Title: Streptococcus pneumoniae SP_1027 (Extracellular protein) [sp_1027]

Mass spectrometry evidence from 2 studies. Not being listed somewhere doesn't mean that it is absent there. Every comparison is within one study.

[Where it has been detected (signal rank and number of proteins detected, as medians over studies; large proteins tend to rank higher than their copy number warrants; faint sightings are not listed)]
  cultured cells  no. 410 of 1100 (2 studies, 340 to 490)

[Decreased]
  Streptococcus pneumoniae strain BHN100 cultured to exponential phase | in vivo-mimicking metal medium (IVM-CDM) vs standard CDM | 1.5-fold (n=3)
  Streptococcus pneumoniae strain BHN418 cultured to exponential phase | in vivo-mimicking metal medium (IVM-CDM) vs standard CDM | 1.6-fold (n=3)